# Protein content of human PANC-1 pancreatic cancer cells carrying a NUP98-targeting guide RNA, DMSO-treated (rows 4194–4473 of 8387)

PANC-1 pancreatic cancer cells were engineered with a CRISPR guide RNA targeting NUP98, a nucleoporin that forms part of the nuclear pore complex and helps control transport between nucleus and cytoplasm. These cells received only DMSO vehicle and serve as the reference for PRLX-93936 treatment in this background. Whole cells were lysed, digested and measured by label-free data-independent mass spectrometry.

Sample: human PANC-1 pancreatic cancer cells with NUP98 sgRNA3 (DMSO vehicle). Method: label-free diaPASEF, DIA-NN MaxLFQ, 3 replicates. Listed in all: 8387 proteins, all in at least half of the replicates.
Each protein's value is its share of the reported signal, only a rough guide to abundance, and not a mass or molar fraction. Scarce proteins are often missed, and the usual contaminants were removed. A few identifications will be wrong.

- CTCF (Transcriptional repressor CTCF)  30 ppm
- MTFR1L (Mitochondrial fission regulator 1-like)  30 ppm
- KIF20A (Kinesin-like protein KIF20A)  30 ppm
- ZNF609 (Zinc finger protein 609)  30 ppm
- GPR107 (Protein GPR107)  30 ppm
- TIMM17A (Mitochondrial import inner membrane translocase subunit Tim17-A)  30 ppm
- TIPIN (TIMELESS-interacting protein)  30 ppm
- WDR55 (WD repeat-containing protein 55)  30 ppm
- ZNF281 (Zinc finger protein 281)  30 ppm
- CHEK1 (Serine/threonine-protein kinase Chk1)  30 ppm
- TMEM70 (Transmembrane protein 70, mitochondrial)  30 ppm
- PANK4 (4'-phosphopantetheine phosphatase)  30 ppm
- PPP3R1 (Calcineurin subunit B type 1)  30 ppm
- SLC39A10 (Zinc transporter ZIP10)  30 ppm
- FOXC2 (Forkhead box protein C2)  30 ppm
- CAMSAP2 (Calmodulin-regulated spectrin-associated protein 2)  30 ppm
- KCNAB2 (Voltage-gated potassium channel subunit beta-2)  29 ppm
- PCYOX1L (Prenylcysteine oxidase 1-like)  29 ppm
- TOR1A (Torsin-1A)  29 ppm
- ALCAM (CD166 antigen)  29 ppm
- RASAL2 (Ras GTPase-activating protein nGAP)  29 ppm
- PANK3 (Pantothenate kinase 3)  29 ppm
- FASTKD5 (FAST kinase domain-containing protein 5, mitochondrial)  29 ppm
- CKAP2 (Cytoskeleton-associated protein 2)  29 ppm
- SRCAP (Helicase SRCAP)  29 ppm
- PDIA5 (Protein disulfide-isomerase A5)  29 ppm
- COQ5 (2-methoxy-6-polyprenyl-1,4-benzoquinol methylase, mitochondrial)  29 ppm
- PREX1 (Phosphatidylinositol 3,4,5-trisphosphate-dependent Rac exchanger 1 protein)  29 ppm
- NT5DC2 (5'-nucleotidase domain-containing protein 2)  29 ppm
- INTS5 (Integrator complex subunit 5)  29 ppm
- CHD5 (Chromodomain-helicase-DNA-binding protein 5)  29 ppm
- THNSL1 (Threonine synthase-like 1)  29 ppm
- IGF1R (Insulin-like growth factor 1 receptor)  29 ppm
- TOM1L1 (TOM1-like protein 1)  29 ppm
- SMTN (Smoothelin)  29 ppm
- NCOA1 (Nuclear receptor coactivator 1)  29 ppm
- XPR1 (Solute carrier family 53 member 1)  29 ppm
- TRIM5 (Tripartite motif-containing protein 5)  29 ppm
- PNPO (Pyridoxine-5'-phosphate oxidase)  29 ppm
- BRD8 (Bromodomain-containing protein 8)  29 ppm
- EPPK1 (Epiplakin)  29 ppm
- AGAP3 (Arf-GAP with GTPase, ANK repeat and PH domain-containing protein 3)  29 ppm
- COG7 (Conserved oligomeric Golgi complex subunit 7)  29 ppm
- SRFBP1 (Serum response factor-binding protein 1)  29 ppm
- TRAPPC12 (Trafficking protein particle complex subunit 12)  29 ppm
- OPLAH (5-oxoprolinase)  29 ppm
- TBC1D10B (TBC1 domain family member 10B)  29 ppm
- PAK1 (Serine/threonine-protein kinase PAK 1)  29 ppm
- EXOSC5 (Exosome complex component RRP46)  29 ppm
- NRP1 (Neuropilin-1)  29 ppm
- CLCC1 (Chloride channel CLIC-like protein 1)  29 ppm
- USP16 (Ubiquitin carboxyl-terminal hydrolase 16)  29 ppm
- AARSD1 (Alanyl-tRNA editing protein Aarsd1)  29 ppm
- RBM33 (RNA-binding protein 33)  29 ppm
- ITPR2 (Inositol 1,4,5-trisphosphate-gated calcium channel ITPR2)  29 ppm
- LRRFIP2 (Leucine-rich repeat flightless-interacting protein 2)  29 ppm
- RBP7 (Retinoid-binding protein 7)  29 ppm
- UFSP2 (Ufm1-specific protease 2)  29 ppm
- TMEM237 (Transmembrane protein 237)  29 ppm
- PCCB (Propionyl-CoA carboxylase beta chain, mitochondrial)  29 ppm
- WDR73 (Integrator complex assembly factor WDR73)  29 ppm
- ADAM9 (Disintegrin and metalloproteinase domain-containing protein 9)  29 ppm
- AFG2B (ATPase family gene 2 protein homolog B)  29 ppm
- TSC22D2 (TSC22 domain family protein 2)  29 ppm
- DNM1 (Dynamin-1)  29 ppm
- NSMAF (Protein FAN)  29 ppm
- HMGN1 (Non-histone chromosomal protein HMG-14)  29 ppm
- HECTD3 (E3 ubiquitin-protein ligase HECTD3)  29 ppm
- KAT7 (Histone acetyltransferase KAT7)  29 ppm
- NFIB (Nuclear factor 1 B-type)  29 ppm
- RSBN1L (Lysine-specific demethylase RSBN1L)  29 ppm
- MIF4GD (MIF4G domain-containing protein)  29 ppm
- MPZL1 (Myelin protein zero-like protein 1)  29 ppm
- MARK2 (Serine/threonine-protein kinase MARK2)  29 ppm
- RAB2B (Ras-related protein Rab-2B)  29 ppm
- ERC1 (ELKS/Rab6-interacting/CAST family member 1)  29 ppm
- THEM4 (Acyl-coenzyme A thioesterase THEM4)  29 ppm
- UBN1 (Ubinuclein-1)  29 ppm
- DHX8 (ATP-dependent RNA helicase DHX8)  29 ppm
- EOGT (EGF domain-specific O-linked N-acetylglucosamine transferase)  29 ppm
- AKAP11 (A-kinase anchor protein 11)  29 ppm
- KANK2 (KN motif and ankyrin repeat domain-containing protein 2)  29 ppm
- NRF1 (Nuclear respiratory factor 1)  29 ppm
- NUP42 (Nucleoporin NUP42)  29 ppm
- RABGAP1L (Rab GTPase-activating protein 1-like)  29 ppm
- TXLNG (Gamma-taxilin)  29 ppm
- DNAJB12 (DnaJ homolog subfamily B member 12)  29 ppm
- ELOVL1 (Very long chain fatty acid elongase 1)  29 ppm
- HIP1 (Huntingtin-interacting protein 1)  29 ppm
- SNX7 (Sorting nexin-7)  29 ppm
- FCHO2 (F-BAR domain only protein 2)  29 ppm
- SNX15 (Sorting nexin-15)  29 ppm
- NOA1 (Nitric oxide-associated protein 1)  28 ppm
- VTI1B (Vesicle transport through interaction with t-SNAREs homolog 1B)  28 ppm
- SURF1 (Surfeit locus protein 1)  28 ppm
- SRBD1 (S1 RNA-binding domain-containing protein 1)  28 ppm
- SCAF11 (Protein SCAF11)  28 ppm
- ELL (RNA polymerase II elongation factor ELL)  28 ppm
- DGKE (Diacylglycerol kinase epsilon)  28 ppm
- ATF6B (Cyclic AMP-dependent transcription factor ATF-6 beta)  28 ppm
- CMTM6 (CKLF-like MARVEL transmembrane domain-containing protein 6)  28 ppm
- SEC14L1 (SEC14-like protein 1)  28 ppm
- SCFD2 (Sec1 family domain-containing protein 2)  28 ppm
- RPRD1A (Regulation of nuclear pre-mRNA domain-containing protein 1A)  28 ppm
- CHAC2 (Glutathione-specific gamma-glutamylcyclotransferase 2)  28 ppm
- BAK1 (Bcl-2 homologous antagonist/killer)  28 ppm
- PLEKHF2 (Pleckstrin homology domain-containing family F member 2)  28 ppm
- MB21D2 (Nucleotidyltransferase MB21D2)  28 ppm
- KIAA1143 (Uncharacterized protein KIAA1143)  28 ppm
- MYBL1 (Myb-related protein A)  28 ppm
- EML1 (Echinoderm microtubule-associated protein-like 1)  28 ppm
- SDSL (Serine dehydratase-like)  28 ppm
- ZFAND1 (AN1-type zinc finger protein 1)  28 ppm
- ZMYM2 (Zinc finger MYM-type protein 2)  28 ppm
- NEK7 (Serine/threonine-protein kinase Nek7)  28 ppm
- MAPRE3 (Microtubule-associated protein RP/EB family member 3)  28 ppm
- WDR48 (WD repeat-containing protein 48)  28 ppm
- DPYSL4 (Dihydropyrimidinase-related protein 4)  28 ppm
- SORL1 (Sortilin-related receptor)  28 ppm
- TTI1 (TELO2-interacting protein 1 homolog)  28 ppm
- CHTF18 (Chromosome transmission fidelity protein 18 homolog)  28 ppm
- PTPN6 (Tyrosine-protein phosphatase non-receptor type 6)  28 ppm
- ULK3 (Serine/threonine-protein kinase ULK3)  28 ppm
- CCNH (Cyclin-H)  28 ppm
- XIAP (E3 ubiquitin-protein ligase XIAP)  28 ppm
- GSTM4 (Glutathione S-transferase Mu 4)  28 ppm
- CNOT11 (CCR4-NOT transcription complex subunit 11)  28 ppm
- MYD88 (Myeloid differentiation primary response protein MyD88)  28 ppm
- CHMP7 (Charged multivesicular body protein 7)  28 ppm
- RAP1A (Ras-related protein Rap-1A)  28 ppm
- CHKA (Choline kinase alpha)  28 ppm
- LRCH3 (DISP complex protein LRCH3)  28 ppm
- CUSTOS (Protein CUSTOS)  28 ppm
- ARHGEF7 (Rho guanine nucleotide exchange factor 7)  28 ppm
- ACBD5 (Acyl-CoA-binding domain-containing protein 5)  28 ppm
- BANP (Protein BANP)  28 ppm
- SLC39A11 (Zinc transporter ZIP11)  28 ppm
- ATXN7L3B (Ataxin-7-like protein 3B)  28 ppm
- GINS1 (DNA replication complex GINS protein PSF1)  28 ppm
- LARP1B (La-related protein 1B)  28 ppm
- CYBC1 (Cytochrome b-245 chaperone 1)  28 ppm
- MED8 (Mediator of RNA polymerase II transcription subunit 8)  28 ppm
- BPHL (Serine hydrolase BPHL)  28 ppm
- POU2F1 (POU domain, class 2, transcription factor 1)  28 ppm
- SBNO1 (Protein strawberry notch homolog 1)  28 ppm
- WDR62 (WD repeat-containing protein 62)  28 ppm
- RRN3 (RNA polymerase I-specific transcription initiation factor RRN3)  28 ppm
- SETD3 (Actin-histidine N-methyltransferase)  28 ppm
- MEST (Mesoderm-specific transcript homolog protein)  28 ppm
- BET1 (BET1 homolog)  28 ppm
- ASB6 (Ankyrin repeat and SOCS box protein 6)  28 ppm
- BAZ2A (Bromodomain adjacent to zinc finger domain protein 2A)  28 ppm
- STK3 (Serine/threonine-protein kinase 3)  28 ppm
- AHCTF1 (Protein ELYS)  28 ppm
- LARP4B (La-related protein 4B)  28 ppm
- VPS52 (Vacuolar protein sorting-associated protein 52 homolog)  28 ppm
- DLGAP4 (Disks large-associated protein 4)  28 ppm
- QPCTL (Glutaminyl-peptide cyclotransferase-like protein)  28 ppm
- MED20 (Mediator of RNA polymerase II transcription subunit 20)  28 ppm
- ELP3 (Elongator complex protein 3)  28 ppm
- GOLPH3L (Golgi phosphoprotein 3-like)  28 ppm
- SIRT5 (NAD-dependent protein deacylase sirtuin-5, mitochondrial)  28 ppm
- DHX34 (Probable ATP-dependent RNA helicase DHX34)  28 ppm
- RRP36 (Ribosomal RNA processing protein 36 homolog)  28 ppm
- GOLM2 (Protein GOLM2)  28 ppm
- ZMYM4 (Zinc finger MYM-type protein 4)  27 ppm
- FGF2 (Fibroblast growth factor 2)  27 ppm
- TSPAN13 (Tetraspanin-13)  27 ppm
- FGFR1OP2 (FGFR1 oncogene partner 2)  27 ppm
- NFYB (Nuclear transcription factor Y subunit beta)  27 ppm
- STK38 (Serine/threonine-protein kinase 38)  27 ppm
- UQCC2 (Ubiquinol-cytochrome c reductase complex assembly factor 2)  27 ppm
- ATG9A (Autophagy-related protein 9A)  27 ppm
- KIF16B (Kinesin-like protein KIF16B)  27 ppm
- NUS1 (Dehydrodolichyl diphosphate synthase complex subunit NUS1)  27 ppm
- ZNF780A (Zinc finger protein 780A)  27 ppm
- USP36 (Ubiquitin carboxyl-terminal hydrolase 36)  27 ppm
- PPIL3 (Peptidyl-prolyl cis-trans isomerase-like 3)  27 ppm
- CDK5RAP1 (Mitochondrial tRNA methylthiotransferase CDK5RAP1)  27 ppm
- SURF2 (Surfeit locus protein 2)  27 ppm
- CLU (Clusterin)  27 ppm
- ASMTL (Probable bifunctional dTTP/UTP pyrophosphatase/methyltransferase protein)  27 ppm
- CENPB (Major centromere autoantigen B)  27 ppm
- GSDMD (Gasdermin-D)  27 ppm
- MPRIP (Myosin phosphatase Rho-interacting protein)  27 ppm
- ZNG1B (Zinc-regulated GTPase metalloprotein activator 1B)  27 ppm
- CCDC59 (Thyroid transcription factor 1-associated protein 26)  27 ppm
- CHD8 (Chromodomain-helicase-DNA-binding protein 8)  27 ppm
- MRFAP1 (MORF4 family-associated protein 1)  27 ppm
- ACOT1 (Acyl-coenzyme A thioesterase 1)  27 ppm
- YIPF6 (Protein YIPF6)  27 ppm
- SIRT3 (NAD-dependent protein deacetylase sirtuin-3, mitochondrial)  27 ppm
- MICU1 (Calcium uptake protein 1, mitochondrial)  27 ppm
- PLCB3 (1-phosphatidylinositol 4,5-bisphosphate phosphodiesterase beta-3)  27 ppm
- C1orf198 (Uncharacterized protein C1orf198)  27 ppm
- USF2 (Upstream stimulatory factor 2)  27 ppm
- OAS3 (2'-5'-oligoadenylate synthase 3)  27 ppm
- SGPP1 (Sphingosine-1-phosphate phosphatase 1)  27 ppm
- LPIN3 (Phosphatidate phosphatase LPIN3)  27 ppm
- GNAI1 (Guanine nucleotide-binding protein G(i) subunit alpha-1)  27 ppm
- VPS39 (Vam6/Vps39-like protein)  27 ppm
- SOWAHC (Ankyrin repeat domain-containing protein SOWAHC)  27 ppm
- SFXN3 (Sideroflexin-3)  27 ppm
- PDP1 ([Pyruvate dehydrogenase [acetyl-transferring]]-phosphatase 1, mitochondrial)  27 ppm
- PTP4A1 (Protein tyrosine phosphatase type IVA 1)  27 ppm
- MAFK (Transcription factor MafK)  27 ppm
- SPINDOC (Spindlin interactor and repressor of chromatin-binding protein)  27 ppm
- TAF8 (Transcription initiation factor TFIID subunit 8)  27 ppm
- NEU1 (Sialidase-1)  27 ppm
- NAGA (Alpha-N-acetylgalactosaminidase)  27 ppm
- DOCK5 (Dedicator of cytokinesis protein 5)  27 ppm
- ZNF787 (Zinc finger protein 787)  27 ppm
- TEX30 (Testis-expressed protein 30)  27 ppm
- ZC3H7B (Zinc finger CCCH domain-containing protein 7B)  27 ppm
- SMG9 (Nonsense-mediated mRNA decay factor SMG9)  27 ppm
- ERLEC1 (Endoplasmic reticulum lectin 1)  27 ppm
- RIPOR1 (Rho family-interacting cell polarization regulator 1)  27 ppm
- LAMC1 (Laminin subunit gamma-1)  27 ppm
- AP4S1 (AP-4 complex subunit sigma-1)  27 ppm
- PHLDA2 (Pleckstrin homology-like domain family A member 2)  27 ppm
- TSC2 (Tuberin)  27 ppm
- STARD3NL (STARD3 N-terminal-like protein)  27 ppm
- MORC2 (ATPase MORC2)  27 ppm
- PPIL2 (RING-type E3 ubiquitin-protein ligase PPIL2)  27 ppm
- RBKS (Ribokinase)  27 ppm
- QSOX1 (Sulfhydryl oxidase 1)  27 ppm
- MAPKAPK3 (MAP kinase-activated protein kinase 3)  27 ppm
- CREBBP (CREB-binding protein)  27 ppm
- STARD7 (StAR-related lipid transfer protein 7, mitochondrial)  27 ppm
- PPP2R5A (Serine/threonine-protein phosphatase 2A 56 kDa regulatory subunit alpha isoform)  27 ppm
- PTEN (Phosphatidylinositol 3,4,5-trisphosphate 3-phosphatase and dual-specificity protein phosphatase PTEN)  27 ppm
- COG4 (Conserved oligomeric Golgi complex subunit 4)  27 ppm
- BUB1 (Mitotic checkpoint serine/threonine-protein kinase BUB1)  27 ppm
- NGDN (Neuroguidin)  27 ppm
- GABPA (GA-binding protein alpha chain)  27 ppm
- CASP6 (Caspase-6)  27 ppm
- USP3 (Ubiquitin carboxyl-terminal hydrolase 3)  27 ppm
- CLIC6 (Chloride intracellular channel protein 6)  27 ppm, found in 2 of 3
- BABAM1 (BRISC and BRCA1-A complex member 1)  27 ppm
- CYSTM1 (Cysteine-rich and transmembrane domain-containing protein 1)  27 ppm
- ABHD16A (Phosphatidylserine lipase ABHD16A)  27 ppm
- MAPDA (N6-Methyl-AMP deaminase)  27 ppm
- GTF2B (Transcription initiation factor IIB)  27 ppm
- ACSL1 (Long-chain-fatty-acid--CoA ligase 1)  27 ppm
- LRCH4 (Leucine-rich repeat and calponin homology domain-containing protein 4)  27 ppm
- CYP1B1 (Cytochrome P450 1B1)  27 ppm
- LENG8 (Leukocyte receptor cluster member 8)  27 ppm
- CASZ1 (Zinc finger protein castor homolog 1)  26 ppm
- HDAC7 (Histone deacetylase 7)  26 ppm
- TRAPPC6B (Trafficking protein particle complex subunit 6B)  26 ppm
- MFN1 (Mitofusin-1)  26 ppm
- KIF15 (Kinesin-like protein KIF15)  26 ppm
- TRIOBP (TRIO and F-actin-binding protein)  26 ppm
- CTU2 (Cytoplasmic tRNA 2-thiolation protein 2)  26 ppm
- GDAP2 (Ganglioside-induced differentiation-associated protein 2)  26 ppm
- IFRD2 (Interferon-related developmental regulator 2)  26 ppm
- TMUB1 (Transmembrane and ubiquitin-like domain-containing protein 1)  26 ppm
- SPART (Spartin)  26 ppm
- MRPL52 (Large ribosomal subunit protein mL52)  26 ppm
- SLC16A1 (Monocarboxylate transporter 1)  26 ppm
- NFIX (Nuclear factor 1 X-type)  26 ppm
- MYL6B (Myosin light chain 6B)  26 ppm
- TRPT1 (tRNA 2'-phosphotransferase 1)  26 ppm
- MICU2 (Calcium uptake protein 2, mitochondrial)  26 ppm
- MOCS3 (Adenylyltransferase and sulfurtransferase MOCS3)  26 ppm
- ASAH1 (Acid ceramidase)  26 ppm
- ARFGEF2 (Brefeldin A-inhibited guanine nucleotide-exchange protein 2)  26 ppm
- ATP2B4 (Plasma membrane calcium-transporting ATPase 4)  26 ppm
- EXOSC3 (Exosome complex component RRP40)  26 ppm
- ANAPC5 (Anaphase-promoting complex subunit 5)  26 ppm
- ZBTB8OS (Protein archease)  26 ppm
- HLA-H (Putative HLA class I histocompatibility antigen, alpha chain H)  26 ppm, found in 2 of 3
- CLTCL1 (Clathrin heavy chain 2)  26 ppm
- ARFRP1 (ADP-ribosylation factor-related protein 1)  26 ppm
- ENPP4 (Bis(5'-adenosyl)-triphosphatase ENPP4)  26 ppm
- ETFDH (Electron transfer flavoprotein-ubiquinone oxidoreductase, mitochondrial)  26 ppm
- PRR14 (Proline-rich protein 14)  26 ppm
- ARID2 (AT-rich interactive domain-containing protein 2)  26 ppm
- PCF11 (Pre-mRNA cleavage complex 2 protein Pcf11)  26 ppm
- ZDHHC13 (Palmitoyltransferase ZDHHC13)  26 ppm